Title: Proteome of the whole left cochlea in healthy rats (1 to 506 of 2027)

Whole cochleae from the left ears of healthy rats were homogenized, and their proteins were fractionated by gel electrophoresis, digested with trypsin and quantified by label-free mass spectrometry. The cochlea houses the hair cells that detect sound and the spiral ganglion neurons that carry the signal to the brain. It is embedded in bone and surrounded by blood vessels and connective tissue.

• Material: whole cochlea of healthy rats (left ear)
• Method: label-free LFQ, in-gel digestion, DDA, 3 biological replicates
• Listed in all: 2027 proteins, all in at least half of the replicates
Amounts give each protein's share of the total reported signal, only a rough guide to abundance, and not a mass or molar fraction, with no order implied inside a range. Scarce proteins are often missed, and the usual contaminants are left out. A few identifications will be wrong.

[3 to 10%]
• Alb (Albumin)
• Coch (Cochlin)
• Hba1 (Hemoglobin subunit alpha-1/2)
• Hbb (Hemoglobin subunit beta-1)
• Mpz (Myelin protein P0)

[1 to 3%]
• Gapdh (Glyceraldehyde-3-phosphate dehydrogenase)

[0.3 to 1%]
• A1m (Alpha-1-macroglobulin)
• Aco2 (Aconitate hydratase, mitochondrial)
• Actn1 (Alpha-actinin-1)
• Ahsg (Alpha-2-HS-glycoprotein)
• Aldoa (Fructose-bisphosphate aldolase A)
• Anxa2 (Annexin A2)
• Anxa5 (Annexin A5)
• Atp1a1 (Sodium/potassium-transporting ATPase subunit alpha-1)
• Atp5f1a (ATP synthase F(1) complex subunit alpha, mitochondrial)
• Atp5f1b (ATP synthase F(1) complex catalytic subunit beta, mitochondrial)
• C3 (Complement C3)
• Ca1 (Carbonic anhydrase 1)
• Ca2 (Carbonic anhydrase 2)
• Ca3 (Carbonic anhydrase 3)
• Ckb (Creatine kinase B-type)
• Cltc (Clathrin heavy chain 1)
• Col14a1 (Collagen type XIV alpha 1 chain)
• Col6a3 (Collagen type VI alpha 3 chain)
• Dpysl2 (Dihydropyrimidinase-related protein 2)
• Eef1a1 (Elongation factor 1-alpha 1)
• Eno1 (Alpha-enolase)
• Fbxo2 (Neural F box protein NFB42)
• Got2 (Aspartate aminotransferase, mitochondrial)
• Gsta3 (Glutathione S-transferase alpha-3)
• Gstp1 (Glutathione S-transferase P)
• H4c2 (Histone H4)
• Hbb (Hemoglobin, beta adult major chain)
• Hspa8 (Heat shock cognate 71 kDa protein)
• Ldha (L-lactate dehydrogenase A chain)
• Ldhb (L-lactate dehydrogenase B chain)
• Lum (Lumican)
• Mbp (Myelin basic protein)
• Mdh1 (Malate dehydrogenase, cytoplasmic)
• Mdh2 (Malate dehydrogenase, mitochondrial)
• Mug1 (Murinoglobulin-1)
• Nefl (Neurofilament light polypeptide)
• Nefm (Neurofilament medium polypeptide)
• Pkm (Pyruvate kinase (EC 2.7.1.40))
• Prdx2 (Peroxiredoxin-2)
• Prx (Periaxin)
• Slc25a4 (ADP/ATP translocase 1)
• Sptan1 (Spectrin alpha chain, non-erythrocytic 1)
• Tpi1 (Triosephosphate isomerase)
• Tubb4b (Tubulin beta-4B chain)
• Vdac1 (Non-selective voltage-gated ion channel VDAC1)
• Vim (Vimentin)
• Ywhaz (14-3-3 protein zeta/delta)

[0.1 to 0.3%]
• A1bg (Alpha-1B-glycoprotein)
• A1i3 (Alpha-1-inhibitor 3)
• Actn2 (F-actin cross-linking protein)
• Actn4 (Alpha-actinin-4)
• Ahnak (AHNAK nucleoprotein)
• Akr1b1 (Aldo-keto reductase family 1 member B1)
• Aldh2 (Aldehyde dehydrogenase, mitochondrial)
• Aldoc (Fructose-bisphosphate aldolase C)
• Anxa1 (Annexin A1)
• Anxa6 (Annexin A6)
• Apoa1 (Apolipoprotein A-I)
• Apoe (Apolipoprotein E)
• Atp1a3 (Sodium/potassium-transporting ATPase subunit alpha-3)
• Atp2a1 (Sarcoplasmic/endoplasmic reticulum calcium ATPase 1)
• Atp5pb (ATP synthase peripheral stalk subunit b, mitochondrial)
• Atp5po (ATP synthase peripheral stalk subunit OSCP, mitochondrial)
• Bgn (Biglycan)
• Bpifa1 (BPI fold-containing family A member 1)
• Calb2 (Calretinin)
• Cap1 (Adenylyl cyclase-associated protein 1)
• Cd9 (CD9 antigen)
• Cnp (2',3'-cyclic-nucleotide 3'-phosphodiesterase)
• Col12a1 (Collagen type XII alpha 1 chain)
• Col1a1 (Collagen alpha-1(I) chain)
• Col6a1 (Collagen type VI alpha 1 chain)
• Col6a2 (Collagen type VI alpha 2 chain)
• Cp (Ceruloplasmin)
• Dcn (Decorin)
• Dync1h1 (Cytoplasmic dynein 1 heavy chain 1)
• Eef2 (Elongation factor 2)
• Eno3 (Beta-enolase)
• Fasn (Fatty acid synthase)
• Flna_predicted (Filamin, alpha (Predicted), isoform CRA_b)
• Gdi2 (Rab GDP dissociation inhibitor beta)
• Gfap (Glial fibrillary acidic protein)
• Gnai2 (Guanine nucleotide-binding protein G(i) subunit alpha-2)
• Gnb1 (Guanine nucleotide-binding protein G(I)/G(S)/G(T) subunit beta-1)
• Got1 (Aspartate aminotransferase, cytoplasmic)
• Gpi (Glucose-6-phosphate isomerase)
• Gsn (Gelsolin (ADF) (Actin-depolymerizing factor))
• Gstm2 (Glutathione S-transferase Mu 2)
• Hk1 (Hexokinase-1)
• Hpx (Hemopexin)
• Hspa5 (Endoplasmic reticulum chaperone BiP)
• Hspg2 (Heparan sulfate proteoglycan 2)
• Idh2 (Isocitrate dehydrogenase [NADP], mitochondrial)
• Igg-2a (Ig gamma-2A chain C region)
• Itih4 (Inter-alpha-inhibitor H4 heavy chain)
• Lmna (Prelamin-A/C)
• LOC500183 (Ig kappa chain C region, B allele)
• Mb (Myoglobin)
• Myl1 (Myosin light chain 1/3, skeletal muscle isoform)
• Ndufs1 (NADH-ubiquinone oxidoreductase 75 kDa subunit, mitochondrial)
• Nefh (Neurofilament heavy polypeptide)
• Ogn (Mimecan (Osteoglycin))
• Park7 (Parkinson disease protein 7 homolog)
• Pdia3 (Protein disulfide-isomerase A3)
• Pebp1 (Phosphatidylethanolamine-binding protein 1)
• Pgam1 (Phosphoglycerate mutase 1)
• Pgk1 (Phosphoglycerate kinase 1)
• Phex (Phosphate regulating endopeptidase homolog, X-linked)
• Plec (Plectin)
• Plp1 (Myelin proteolipid protein)
• Pnp (Purine nucleoside phosphorylase)
• Ppia (Peptidyl-prolyl cis-trans isomerase A)
• Prdx1 (Peroxiredoxin-1)
• Prdx6 (Peroxiredoxin-6)
• Prelp (Prolargin)
• Ptgds (Prostaglandin-H2 D-isomerase)
• Pygm (Alpha-1,4 glucan phosphorylase (EC 2.4.1.1))
• Rps27a/Ubc (Ubiquitin-ribosomal protein eS31 fusion protein)
• Serpina1 (Alpha-1-antiproteinase)
• Serpinh1 (Serpin H1)
• Slc4a1 (Band 3 anion transport protein)
• Sptbn1 (Spectrin beta chain)
• Tkt (Transketolase)
• Tln1 (Talin 1)
• Tpm1 (Tropomyosin alpha-1 chain)
• Tpm2 (Tropomyosin beta chain (Beta-tropomyosin) (Tropomyosin-2))
• Uba1 (Ubiquitin-like modifier-activating enzyme 1)
• Uchl1 (Ubiquitin carboxyl-terminal hydrolase isozyme L1)
• Uqcrc2 (Cytochrome b-c1 complex subunit 2, mitochondrial)
• Vcl (Vinculin)
• Vcp (Transitional endoplasmic reticulum ATPase)
• Vdac2 (Non-selective voltage-gated ion channel VDAC2)
• Wdr1 (WD repeat-containing protein 1)
• Ywhae (14-3-3 protein epsilon)
• Ywhag (14-3-3 protein gamma)

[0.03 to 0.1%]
• Abat (4-aminobutyrate aminotransferase, mitochondrial)
• Acaa2 (3-ketoacyl-CoA thiolase, mitochondrial)
• Acadl (Long-chain specific acyl-CoA dehydrogenase, mitochondrial)
• Acadvl (Very long-chain specific acyl-CoA dehydrogenase, mitochondrial)
• Acat1 (Acetyl-CoA acetyltransferase, mitochondrial)
• Acly (ATP-citrate synthase)
• Aco1 (Cytoplasmic aconitate hydratase)
• Agl (Glycogen debranching enzyme (EC 2.4.1.25) (EC 3.2.1.33) (Glycogen debrancher))
• Ahcy (Adenosylhomocysteinase)
• Ak1 (Adenylate kinase isoenzyme 1)
• Akr1a1 (Aldo-keto reductase family 1 member A1)
• Aldh3a1 (Aldehyde dehydrogenase, dimeric NADP-preferring)
• Aldh6a1 (Methylmalonate-semialdehyde/malonate-semialdehyde dehydrogenase [acylating], mitochondrial)
• Aldh9a1 (4-trimethylaminobutyraldehyde dehydrogenase)
• Alpl (Alkaline phosphatase, tissue-nonspecific isozyme)
• Anpep (Aminopeptidase N)
• Anxa4 (Annexin A4)
• Aoc3 (Amine oxidase [copper-containing] 3)
• Ap2a2 (AP-2 complex subunit alpha-2)
• Apoa4 (Apolipoprotein A-IV)
• Apod (Apolipoprotein D)
• Aprt (Adenine phosphoribosyltransferase)
• ARF1 (ADP-ribosylation factor 1)
• Arhgdia (Rho GDP-dissociation inhibitor 1)
• Arpc2 (Actin-related protein 2/3 complex subunit 2)
• Atic (Bifunctional purine biosynthesis protein ATIC)
• Atp1a2 (Sodium/potassium-transporting ATPase subunit alpha-2)
• Atp1b1 (Sodium/potassium-transporting ATPase subunit beta-1)
• Atp1b3 (Sodium/potassium-transporting ATPase subunit beta-3)
• Atp2a3 (Calcium-transporting ATPase (EC 7.2.2.10))
• Atp5f1c (ATP synthase F(1) complex subunit gamma, mitochondrial)
• Atp5f1d (ATP synthase F(1) complex subunit delta, mitochondrial)
• Atp5pd (ATP synthase peripheral stalk subunit d, mitochondrial)
• Atp6v1a (H(+)-transporting two-sector ATPase (EC 7.1.2.2))
• Blvrb_predicted (Biliverdin reductase B (Flavin reductase (NADPH)) (Predicted), isoform CRA_b)
• C4 (Complement C4)
• Calm2/Calm3/Calm1 (Calmodulin-2)
• Capza2 (F-actin-capping protein subunit alpha-2)
• Cbr1 (Carbonyl reductase [NADPH] 1)
• Ceacam16 (Cell adhesion molecule CEACAM16)
• Cfl1 (Cofilin-1)
• Ckmt2 (Creatine kinase S-type, mitochondrial)
• Clu (Clusterin)
• Col1a2 (Collagen alpha-2(I) chain)
• Cox4i1 (Cytochrome c oxidase subunit 4 isoform 1, mitochondrial)
• Cox5a (Cytochrome c oxidase subunit 5A, mitochondrial)
• Crp (Pentraxin family member)
• Cryab (Alpha-crystallin B chain)
• Cs (Citrate synthase, mitochondrial)
• Cyb5r3 (NADH-cytochrome b5 reductase 3)
• Cyc1 (Cytochrome c1, heme protein, mitochondrial (EC 7.1.1.8) (Complex III subunit 4) (Complex III subunit IV) (Cytochrome b-c1 complex subunit 4))
• Dbi (Acyl-CoA-binding protein)
• Ddah2 (Putative hydrolase DDAH2)
• Dlat (Dihydrolipoyllysine-residue acetyltransferase component of pyruvate dehydrogenase complex, mitochondrial)
• Dld (Dihydrolipoyl dehydrogenase, mitochondrial)
• Dnase1 (Deoxyribonuclease-1)
• Dnm1 (Dynamin-1)
• Echs1 (Enoyl-CoA hydratase, mitochondrial)
• Eci1 (Enoyl-CoA delta isomerase 1, mitochondrial)
• Eef1g (Elongation factor 1-gamma)
• Eif4a2 (Eukaryotic initiation factor 4A-II)
• Eno2 (Gamma-enolase)
• Enpep (Glutamyl aminopeptidase)
• Epb41l2 (Erythrocyte membrane protein band 4.1-like 2)
• Etfa (Electron transfer flavoprotein subunit alpha, mitochondrial)
• Etfb (Electron transfer flavoprotein subunit beta)
• Fetub (Fetuin-B)
• Flnb (Filamin B)
• Fn1 (Fibronectin)
• Ftl1/Ripor2 (Ferritin light chain 1)
• Ganab (Glucosidase II alpha subunit)
• Gc (Vitamin D-binding protein)
• Gda (Guanine deaminase)
• Gdi1 (Rab GDP dissociation inhibitor alpha)
• Gh1 (Somatotropin)
• Glo1 (Lactoylglutathione lyase)
• Glud1 (Glutamate dehydrogenase 1, mitochondrial)
• Glul (Glutamine synthetase)
• Gnb2 (Guanine nucleotide-binding protein G(I)/G(S)/G(T) subunit beta-2)
• Gpd1 (Glycerol-3-phosphate dehydrogenase [NAD(+)], cytoplasmic)
• Gpx1 (Glutathione peroxidase 1)
• Gsta4 (Glutathione S-transferase alpha-4)
• Gstm1 (Glutathione S-transferase Mu 1)
• Gstm5 (Glutathione S-transferase Mu 5)
• H1-4 (Histone H1.4)
• Hadha (Trifunctional enzyme subunit alpha, mitochondrial)
• Hadhb (Trifunctional enzyme subunit beta, mitochondrial)
• Hba-a2 (Globin c2 (RCG34342, isoform CRA_a))
• Hba-a3 (Alpha globin (RCG33691))
• Hnrnpa2b1 (Heterogeneous nuclear ribonucleoproteins A2/B1)
• Hnrnpk (Heterogeneous nuclear ribonucleoprotein K)
• Hsd17b10 (3-hydroxyacyl-CoA dehydrogenase type-2)
• Hsp90ab1 (Heat shock protein HSP 90-beta)
• Hsp90b1 (Endoplasmin)
• Hspa4 (Heat shock 70 kDa protein 4)
• Hspa9 (Stress-70 protein, mitochondrial)
• Hspb1 (Heat shock protein beta-1)
• Hspd1 (60 kDa heat shock protein, mitochondrial)
• Idh3a (Isocitrate dehydrogenase [NAD] subunit alpha, mitochondrial)
• Immt (MICOS complex subunit Mic60)
• Ina (Alpha-internexin)
• Iqgap1 (IQ motif containing GTPase activating protein 1 (Predicted), isoform CRA_b)
• Itgb1 (Integrin beta-1)
• Itih3 (Inter-alpha-trypsin inhibitor heavy chain H3)
• Kpnb1 (Importin subunit beta-1)
• Lama2 (Laminin subunit alpha 2)
• Lamb2 (Laminin subunit beta-2)
• Lamc1 (Laminin subunit gamma 1)
• Lgals1 (Galectin-1)
• LOC100911361 (Heterogeneous nuclear ribonucleoprotein A3-like)
• LOC306805 (Similar to asporin)
• Lrp1 (Prolow-density lipoprotein receptor-related protein 1)
• Mag (Myelin-associated glycoprotein)
• Map1 (T-kininogen 1)
• Mif (Macrophage migration inhibitory factor)
• Msn (Moesin)
• Mt-co2 (Cytochrome c oxidase subunit 2)
• Mybpc1 (Myosin-binding protein C, slow-type)
• Myh2 (Myosin-2 (Myosin heavy chain 2) (Myosin heavy chain 2a) (Myosin heavy chain, skeletal muscle, adult 2))
• Myh9 (Myosin-9)
• Myl11 (Myosin regulatory light chain 11)
• Ndrg1 (Protein NDRG1)
• Ndrg2 (Protein NDRG2)
• Ndufa10 (NADH dehydrogenase [ubiquinone] 1 alpha subcomplex subunit 10, mitochondrial)
• Ndufa9 (NADH dehydrogenase [ubiquinone] 1 alpha subcomplex subunit 9, mitochondrial)
• Ndufs3 (NADH dehydrogenase [ubiquinone] iron-sulfur protein 3, mitochondrial (Complex I-30kD) (NADH-ubiquinone oxidoreductase 30 kDa subunit))
• Nid1 (Nidogen 1)
• Nme2 (Nucleoside diphosphate kinase B)
• Nnt (proton-translocating NAD(P)(+) transhydrogenase (EC 7.1.1.1))
• Npepps (Aminopeptidase (EC 3.4.11.-))
• Ogdh (2-oxoglutarate dehydrogenase complex component E1)
• P08932 (T-kininogen 2)
• P4hb (Protein disulfide-isomerase)
• Pc (Pyruvate carboxylase, mitochondrial)
• Pdha1 (Pyruvate dehydrogenase E1 component subunit alpha, somatic form, mitochondrial)
• Pdhb (Pyruvate dehydrogenase E1 component subunit beta, mitochondrial)
• Pdia6 (Protein disulfide-isomerase A6)
• Pdxk (Pyridoxal kinase (EC 2.7.1.35) (Pyridoxine kinase))
• Pfkm (ATP-dependent 6-phosphofructokinase, muscle type)
• Pfn1 (Profilin-1)
• Pgam2 (Phosphoglycerate mutase 2)
• Pgd (6-phosphogluconate dehydrogenase, decarboxylating)
• Pgls (6-phosphogluconolactonase)
• Pgm1 (Phosphoglucomutase-1)
• Phb1 (Prohibitin 1)
• Phb2 (Prohibitin-2)
• Pls3 (Plastin-3)
• Postn (Periostin isoform R1 (Periostin, osteoblast specific factor (Predicted), isoform CRA_c))
• Ppp2r1a (Protein phosphatase 2 scaffold subunit A alpha)
• Prdx3 (Thioredoxin-dependent peroxide reductase, mitochondrial)
• Prdx4 (Peroxiredoxin-4)
• Prdx5 (Peroxiredoxin-5, mitochondrial)
• Prl (Prolactin)
• Psme1 (Proteasome activator complex subunit 1)
• Psme2 (Proteasome activator complex subunit 2)
• Ptbp1 (Polypyrimidine tract-binding protein 1)
• Pygb (Glycogen phosphorylase, brain form)
• Q6PDU6 (Zero beta-globin)
• Rab11b (Ras-related protein Rab-11B)
• Rab14 (Ras-related protein Rab-14)
• Rab5c (RAB5C, member RAS oncogene family)
• Rab6a (RCG39700, isoform CRA_d)
• Rab7a (Ras-related protein Rab-7a)
• Rack1 (Small ribosomal subunit protein RACK1)
• Ran (GTP-binding nuclear protein Ran)
• Rap1b/Rap1a (Ras-related protein Rap-1b)
• rCG_45963 (Antithrombin-III (Serpin C1))
• rCG_64140 (thioredoxin-dependent peroxiredoxin (EC 1.11.1.24))
• RGD1303003 (ES1 protein homolog, mitochondrial)
• Rpn1 (Dolichyl-diphosphooligosaccharide--protein glycosyltransferase subunit 1)
• Rpn2 (Dolichyl-diphosphooligosaccharide--protein glycosyltransferase subunit 2)
• Rps3 (Small ribosomal subunit protein uS3)
• Rpsa (Small ribosomal subunit protein uS2)
• S100a9 (Protein S100-A9)
• S100b (Protein S100-B)
• Sdha (Succinate dehydrogenase [ubiquinone] flavoprotein subunit, mitochondrial)
• Sdhb (Succinate dehydrogenase [ubiquinone] iron-sulfur subunit, mitochondrial)
• Septin7 (Septin-7)
• Serpina3c (RCG20603)
• Serpina3l (Serine protease inhibitor)
• Serpinb6a (Serpin B6)
• Serpinf1 (Serine (Or cysteine) peptidase inhibitor, clade F, member 1)
• Skp1 (S-phase kinase-associated protein 1)
• Slc12a2 (Solute carrier family 12 member 2)
• Slc1a3 (Excitatory amino acid transporter 1)
• Slc20a2 (Sodium-dependent phosphate transporter 2)
• Slc25a11 (Mitochondrial 2-oxoglutarate/malate carrier protein)
• Slc25a12 (Solute carrier family 25 member 12)
• Slc25a3 (Solute carrier family 25 member 3)
• Slc25a5 (ADP/ATP translocase 2)
• Slc3a2 (Amino acid transporter heavy chain SLC3A2)
• Sod1 (Superoxide dismutase [Cu-Zn])
• Sod2 (Superoxide dismutase [Mn], mitochondrial)
• Sucla2 (Succinate-CoA ligase subunit beta (EC 6.2.1.-))
• Taldo1 (Transaldolase)
• Tecta (Tectorin alpha)
• Tgfbi (Transforming growth factor-beta-induced protein ig-h3)
• Thbs1 (Thrombospondin 1)
• Ttn (Titin)
• Ttr (Transthyretin)
• Tubb3 (Tubulin beta-3 chain)
• Uqcrc1 (Cytochrome b-c1 complex subunit 1, mitochondrial)
• Usp5 (Ubiquitin carboxyl-terminal hydrolase (EC 3.4.19.12))
• Vat1 (Synaptic vesicle membrane protein VAT-1 homolog)
• Vdac3 (Non-selective voltage-gated ion channel VDAC3)
• Vps35 (Vacuolar protein sorting-associated protein 35)
• Ywhab (14-3-3 protein beta/alpha)
• Ywhah (14-3-3 protein eta)
• Ywhaq (14-3-3 protein theta)

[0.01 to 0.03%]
• A6I0H4 (Phosphoserine aminotransferase (EC 2.6.1.52))
• Abhd14b (Putative protein-lysine deacylase ABHD14B)
• Acadm (Medium-chain specific acyl-CoA dehydrogenase, mitochondrial)
• Acan (Aggrecan core protein)
• Actg1 (Actin, cytoplasmic 2)
• Actr1a (Alpha-centractin)
• Actr2 (Actin-related protein 2)
• Actr3 (Actin-related protein 3)
• Acy1a (Aminoacylase-1A)
• Add1 (Alpha-adducin)
• Afm (Afamin)
• Akr7a2 (Aflatoxin B1 aldehyde reductase member 2)
• Aldh1a1 (Aldehyde dehydrogenase 1A1)
• Aldh7a1 (Alpha-aminoadipic semialdehyde dehydrogenase)
• Anxa3 (Annexin A3)
• Ap1b1 (AP complex subunit beta)
• Atp1b2 (Sodium/potassium-transporting ATPase subunit beta-2)
• Atp6v1b2 (V-type proton ATPase subunit B, brain isoform)
• Bcat2 (Branched-chain-amino-acid aminotransferase, mitochondrial)
• Bpgm (Phosphoglycerate mutase (EC 5.4.2.11) (EC 5.4.2.4))
• Cadm4 (Cell adhesion molecule 4)
• Calr (Calreticulin)
• Capn2 (Calpain-2 catalytic subunit)
• Capns1 (Calpain small subunit 1)
• Cat (Catalase)
• Cav1 (Caveolin-1)
• Cct2 (T-complex protein 1 subunit beta)
• Cct3 (T-complex protein 1 subunit gamma)
• Cct6a (T-complex protein 1 subunit zeta)
• Cct7 (T-complex protein 1 subunit eta (TCP-1-eta) (CCT-eta))
• Cct8 (T-complex protein 1 subunit theta (CCT-theta))
• Cdc42 (Cell division control protein 42 homolog)
• Ces1c (Carboxylesterase 1C)
• CLIC4 (Chloride intracellular channel protein 4)
• Cndp2 (Cytosolic non-specific dipeptidase)
• Cspg4 (Chondroitin sulfate proteoglycan 4)
• Csrp1 (Cysteine and glycine-rich protein 1)
• Ctsd (Cathepsin D)
• Cyb5r1 (NADH-cytochrome b5 reductase 1)
• Cycs (Cytochrome c, somatic)
• Ddah1 (N(G),N(G)-dimethylarginine dimethylaminohydrolase 1)
• Ddt (D-dopachrome decarboxylase)
• Ddx1 (ATP-dependent RNA helicase DDX1)
• Des (Desmin)
• Dhx9 (RNA helicase (EC 3.6.4.13) (DEAH box protein 9) (Nuclear DNA helicase II))
• Dpysl3 (Dihydropyrimidinase-related protein 3)
• Dstn (Destrin)
• Eef1a2 (Elongation factor 1-alpha 2)
• Enpp1 (Ectonucleotide pyrophosphatase/phosphodiesterase family member 1)
• Ephx1 (Epoxide hydrolase 1)
• Esd (S-formylglutathione hydrolase)
• F2 (Prothrombin)
• Fh (Fumarate hydratase, mitochondrial)
• Fmod (Fibromodulin)
• Gnaq (Guanine nucleotide-binding protein G(q) subunit alpha)
• Gpx3 (Glutathione peroxidase 3)
• Gstm7 (Glutathione S-transferase Mu 7)
• Gsto1 (Glutathione S-transferase omega-1)
• Gstt2 (Glutathione S-transferase theta-2)
• H2az2 (Histone H2A)
• Hadh (Hydroxyacyl-coenzyme A dehydrogenase, mitochondrial)
• Hhatl (Hedgehog acyltransferase-like)
• Hibadh (3-hydroxyisobutyrate dehydrogenase, mitochondrial)
• Hint1 (Adenosine 5'-monophosphoramidase HINT1)
• Hnrnpl (Heterogeneous nuclear ribonucleoprotein L)
• Hp (Haptoglobin)
• Hprt1 (Hypoxanthine-guanine phosphoribosyltransferase)
• Hspa12a (Heat shock protein family A (Hsp70) member 12A)
• Hyou1 (Hypoxia up-regulated protein 1)
• Idh1 (Isocitrate dehydrogenase [NADP] cytoplasmic)
• Idh3B (Isocitrate dehydrogenase [NAD] subunit beta, mitochondrial)
• Igh-1a (Ig gamma-2B chain C region)
• Ighg (Ig gamma-1 chain C region)
• Impa1 (Inositol monophosphatase 1)
• Isyna1 (Inositol-3-phosphate synthase 1)
• Itgb4 (Integrin beta-4)
• Itih2 (Inter-alpha-trypsin inhibitor heavy chain 2)
• Ivd (Isovaleryl-CoA dehydrogenase, mitochondrial)
• Kctd12 (RCG36961)
• Lcp1 (Lymphocyte cytosolic protein 1)
• Lmnb1 (Lamin-B1)
• Lrp2 (Low-density lipoprotein receptor-related protein 2)
• Lta4h (Leukotriene A-4 hydrolase)
• Maob (Amine oxidase [flavin-containing] B)
• Mapk1 (Mitogen-activated protein kinase 1)
• Mapk3 (Mitogen-activated protein kinase 3)
• Mgll (Monoglyceride lipase)
• Mpst (3-mercaptopyruvate sulfurtransferase)
• Mtch2 (Mitochondrial carrier 2)
• Mvp (Major vault protein)
• Myl3 (Myosin light chain 3)
• Myom2 (Myomesin 2)
• Nans (N-acetylneuraminic acid synthase)
• Ndufb10 (NADH dehydrogenase [ubiquinone] 1 beta subcomplex subunit 10 (Complex I-PDSW) (NADH-ubiquinone oxidoreductase PDSW subunit))
• Ndufs2 (NADH dehydrogenase [ubiquinone] iron-sulfur protein 2, mitochondrial)
• Ndufv1 (NADH:ubiquinone oxidoreductase core subunit V1)
• Ndufv2 (NADH dehydrogenase [ubiquinone] flavoprotein 2, mitochondrial)
• Nipsnap2 (Glioblastoma amplified sequence (Nipsnap homolog 2))
• Oat (Ornithine aminotransferase, mitochondrial)
• Otub1 (Ubiquitin thioesterase OTUB1)
• Padi2 (Protein-arginine deiminase type-2)
• Pafah1b2 (Platelet-activating factor acetylhydrolase IB subunit alpha2)
• Pdcd6ip (Programmed cell death 6-interacting protein)
• Pfas (phosphoribosylformylglycinamidine synthase (EC 6.3.5.3) (Formylglycinamide ribonucleotide amidotransferase) (Formylglycinamide ribotide amidotransferase))
• Phgdh (D-3-phosphoglycerate dehydrogenase)
• Pitpna (Phosphatidylinositol transfer protein alpha isoform)
• Plg (Plasminogen)
• Ppp1ca (Serine/threonine-protein phosphatase PP1-alpha catalytic subunit)
• Prph (Peripherin)
• PRPS1 (Ribose-phosphate pyrophosphokinase 1)
• Psma2 (Proteasome subunit alpha type-2)
• Psma5 (Proteasome subunit alpha type-5)
• Psma6 (Proteasome subunit alpha type-6)
• Psma7 (Proteasome subunit alpha type-7)
• Psmb2 (Proteasome subunit beta type-2)
• Psmd13 (26S proteasome non-ATPase regulatory subunit 13)
• Ptgis (Prostacyclin synthase)
• Pvalb (Parvalbumin alpha)
• Qdpr (Dihydropteridine reductase)
• Rab10 (Ras-related protein Rab-10)
• Rab2a (Ras-related protein Rab-2A)
• rCG_45085 (Tubulin beta chain)
• RGD1561319_predicted (Similar to Pol(YrC)-binding protein 1 (Alpha-CP1) (HnRNP-E1) (Predicted))
• Rnh1 (Ribonuclease inhibitor)
• Rpl6 (Large ribosomal subunit protein eL6)
• Rps5 (Small ribosomal subunit protein uS7)
• Rps7 (Small ribosomal subunit protein eS7)
• Rsu1 (Ras suppressor protein 1)
• Selenbp1 (Methanethiol oxidase)
• Septin2 (Septin-2)
• Serping1 (Plasma protease C1 inhibitor)
• Sirt2 (NAD-dependent protein deacetylase sirtuin-2)
• Slc44a1 (Choline transporter-like protein 1)
• Slc4a10 (Sodium-driven chloride bicarbonate exchanger)
• Slc4a11 (Solute carrier family 4 member 11)
• Sncg (Gamma-synuclein)
• Snd1 (Staphylococcal nuclease domain-containing protein 1)
• Spta1 (Spectrin, alpha, erythrocytic 1)
• Sptb (Spectrin beta chain)
• Stip1 (Stress-induced-phosphoprotein 1)
• Stxbp1 (Syntaxin-binding protein 1 (Protein unc-18 homolog 1) (Protein unc-18 homolog A))
• Tagln (Transgelin)
• Tagln2 (Transgelin-2)
• Tardbp (TAR DNA-binding protein 43)
• Thy1 (Thy-1 membrane glycoprotein)
• Tpm4 (Tropomyosin alpha-4 chain)
• Tpt1 (Translationally-controlled tumor protein)
• Tsn (Translin (Component 3 of promoter of RISC))
• Tst (Thiosulfate sulfurtransferase)
• TUBA1B (Tubulin alpha-1B chain)
• Tufm (Elongation factor Tu, mitochondrial)
• Uggt1 (UDP-glucose:glycoprotein glucosyltransferase 1)
• Ugp2 (UTP--glucose-1-phosphate uridylyltransferase (EC 2.7.7.9))
• Uqcrfs1 (Cytochrome b-c1 complex subunit Rieske, mitochondrial)
• Vars1 (Valine--tRNA ligase)
• Xdh (Xanthine dehydrogenase/oxidase)

Cochlin is among the most abundant proteins. Glial proteins of the auditory nerve rank high too: myelin protein P0, periaxin and myelin basic protein. Fbxo2, a ubiquitin ligase subunit known to be plentiful in the inner ear, and the collagens VI and XIV of the cochlear connective tissue also stand out. Albumin and haemoglobin reflect blood within the tissue.